LOC100194289 (60S ribosomal protein L32), Zea mays

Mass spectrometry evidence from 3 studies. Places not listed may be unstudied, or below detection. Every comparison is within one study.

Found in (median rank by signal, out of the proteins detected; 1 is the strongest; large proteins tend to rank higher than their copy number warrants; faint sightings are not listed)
* root (Zea mays with Herbaspirillum seropedicae); no. 430 of 1000 (1 study)
* leaf; no. 840 of 1500 (2 studies, 550 to 1100)

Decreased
* leaves of popcorn inbred line L80 (low nitrogen use efficiency) at V6 stage | low nitrogen (10% N) vs high nitrogen (100% N) | 4.5× (n=3)